EDF1 Endothelial differentiation related factor 1, Chlorocebus sabaeus

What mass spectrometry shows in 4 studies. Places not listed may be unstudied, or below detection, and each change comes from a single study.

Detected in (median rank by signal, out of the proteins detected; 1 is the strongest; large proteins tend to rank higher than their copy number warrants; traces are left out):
  Vero E6 cells (Chlorocebus sabaeus with Severe acute respiratory syndrome coronavirus 2); rank 770 of 4400 (3 studies, 300 to 1900)
  Vero E6 cells; rank 1200 of 5100 (2 studies, 1000 to 1400)
  COS-7 cells; rank 1600 of 7900 (1 study)